# Igkv6-17, Immunoglobulin kappa chain variable 6-17, Mus musculus

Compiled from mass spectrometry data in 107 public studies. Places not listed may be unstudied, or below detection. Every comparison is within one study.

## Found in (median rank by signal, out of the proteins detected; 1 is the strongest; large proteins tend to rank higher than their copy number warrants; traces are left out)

- ascites [rank 65 of 1500 (2 studies, 25 to 100)]
- bronchoalveolar lavage fluid [rank 85 of 1100 (3 studies, 75 to 830)]
- blood plasma (Mus musculus with Candida albicans) [rank 75 of 450 (1 study)]
- peritoneal fluid [rank 54 of 160 (1 study)]
- feces (Mus musculus with microbial community) [rank 69 of 170 (1 study)]
- blood plasma [rank 110 of 430 (16 studies, middle half 78 to 140)]
- cecal contents (microbial community with Mus musculus) [rank 260 of 1800 (1 study)]
- blood serum [rank 150 of 600 (4 studies, 74 to 390)]
- afferent mesenteric lymph [rank 120 of 330 (1 study)]
- efferent mesenteric lymph [rank 120 of 350 (1 study)]
- tear fluid [rank 320 of 1300 (2 studies, 140 to 500)]
- calvaria [rank 660 of 4600 (1 study)]
- cerebrospinal fluid [rank 330 of 1100 (3 studies, 75 to 370)]
- subcutaneous adipose tissue [rank 830 of 6200 (2 studies, 670 to 980)]
- small intestine epithelium [rank 740 of 4900 (1 study)]
- visceral adipose tissue [rank 890 of 6300 (2 studies, 750 to 1000)]
- urine [rank 280 of 610 (3 studies, 130 to 690)]
- cecal submucosal edema [rank 740 of 2100 (1 study)]
- subcutaneous white adipose tissue [rank 1400 of 6900 (2 studies, 900 to 1900)]
- synovial fluid [rank 940 of 2000 (1 study)]
- right ventricle [rank 1500 of 4800 (2 studies, 1100 to 1900)]
- thoracic aorta [rank 2000 of 7900 (1 study)]
- pelvis [rank 1800 of 6100 (1 study)]
- spleen [rank 1800 of 5900 (6 studies, 970 to 3000)]
- aorta [rank 1600 of 4200 (2 studies, 640 to 2500)]
- left ventricle [rank 1700 of 5000 (2 studies, 940 to 2500)]
- forearm bone [rank 2000 of 6400 (1 study)]
- colonic mucus [rank 990 of 1500 (1 study)]
- gastrocnemius muscle [rank 1400 of 2700 (1 study)]
- heart [rank 2000 of 4900 (7 studies, 550 to 4000)]
- colon [rank 1800 of 3900 (7 studies, 1200 to 4200)]
- brown adipose tissue [rank 2300 of 6000 (4 studies, 1800 to 3400)]
- intestine [rank 2200 of 5300 (2 studies, 940 to 3500)]
- epididymal white adipose tissue [rank 2300 of 5900 (2 studies, 2000 to 2600)]
- prostate [rank 1700 of 3100 (2 studies, 1200 to 2200)]
- femur [rank 2400 of 6200 (1 study)]
- splenic marginal zone B cells [rank 2200 of 4900 (1 study)]
- ovary [rank 2500 of 5900 (1 study)]
- saliva [rank 1700 of 2700 (1 study)]
- liver [rank 2600 of 5700 (21 studies, middle half 2000 to 4000)]
- sublingual gland [rank 2100 of 3900 (1 study)]
- soleus muscle [rank 2400 of 4600 (2 studies, 2300 to 2600)]
- cecum [rank 2400 of 4200 (1 study)]
- submandibular gland [rank 2400 of 3900 (1 study)]
- spleen B cells [rank 3300 of 5300 (1 study)]
- heart left ventricle [rank 3500 of 5100 (1 study)]
- B cells [rank 3800 of 6000 (1 study)]

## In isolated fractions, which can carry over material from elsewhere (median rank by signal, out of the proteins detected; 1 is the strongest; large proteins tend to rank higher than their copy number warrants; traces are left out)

- lung, extracellular vesicles [rank 84 of 2600 (1 study)]
- feces, extracellular proteins (Mus musculus with microbial community) [rank 75 of 370 (1 study)]
- blood serum, depleted of abundant proteins [rank 310 of 1700 (2 studies, 190 to 430)]

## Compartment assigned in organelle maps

- nucleus [liver]

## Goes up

- brown adipose tissue of adult male C57BL/6J mice | diet-induced obesity (high-fat diet) vs normal chow control | 2-fold (n=6)
- inguinal white adipose tissue of adult male C57BL/6J mice | high-fat diet-induced obesity vs chow-fed control | 2.2-fold (n=5)
- kidney of adult mice | unilateral ureteral obstruction vs sham operation | quantified only in UUO (n=5)
- back skin of adult mice | imiquimod with vehicle gel vs vehicle gel only | 12-fold (n=6)
- 24 h urine collections from adult LRP2(fl/fl);apoE-Cre mice | proximal tubule megalin deletion vs Cre-negative control, before cardiac arrest and CPR | 5.4-fold (n=2)

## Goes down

- primary B cells from mouse lymph nodes | activated vs naive | 1.7-fold (n=3)
- B cells purified from lymph nodes of adult C57BL/6 mice | anti-IgM + anti-CD40 + IL-4 (40 h) vs naive | 1.9-fold (n=3)
- B cells purified from lymph nodes of adult C57BL/6 mice | anti-IgM + IL-4 (40 h) vs naive | 1.8-fold (n=3)
- blood plasma of C57BL/6J wild-type mice | Candida albicans infection vs naive, in wild-type mice | 1.6-fold (n=6)
- blood plasma of 8-week-old C57BL/6J wild-type mice | yeast infection (72 h) vs naive, in wild-type mice | 1.6-fold (n=6)
- kidney of adult male C57BL/6 mice | sepsis-associated acute kidney injury vs sepsis without kidney injury, both 24 h after LPS | 3.7-fold (n=6)
- back skin of adult mice | anti-IL-17RA antibody vs vehicle gel, both with imiquimod | 1.8-fold (n=6)

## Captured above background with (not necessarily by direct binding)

- immunoprecipitates from wild-type E16.5 foetal testes of mice | anti-TPR IP vs control rabbit serum IP | 2-fold (n=3)
- immunoprecipitates from liver nuclear extracts of mice | anti-PER2 immunoprecipitation vs IgG control, wild-type extract | quantified only in PER2 IP wild-type (n=2)

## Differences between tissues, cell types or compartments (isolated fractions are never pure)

- Mus musculus | thymus vs spleen | quantified only in spleen (n=3)